## Akkermansia muciniphila Amuc_0451 Sulfatase

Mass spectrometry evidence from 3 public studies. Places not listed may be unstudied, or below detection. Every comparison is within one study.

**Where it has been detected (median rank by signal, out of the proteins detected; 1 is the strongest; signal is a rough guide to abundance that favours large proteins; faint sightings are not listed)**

cultured cells: #210 of 1100 (2 studies, 82 to 340)
feces (Mus musculus with Bacteroides caecimuris with Akkermansia muciniphila): #1700 of 3900 (1 study)

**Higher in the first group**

added Akkermansia muciniphila vs Bacteroides caecimuris alone, in control mice [feces of gnotobiotic mice colonized with Bacteroides caecimuris]: quantified only in wild type, +Akkermansia (n=6)
added Akkermansia muciniphila vs Bacteroides caecimuris alone, in Hsp60-deleted mice [feces of gnotobiotic mice colonized with Bacteroides caecimuris]: quantified only in Hsp60 deletion, +Akkermansia (n=6)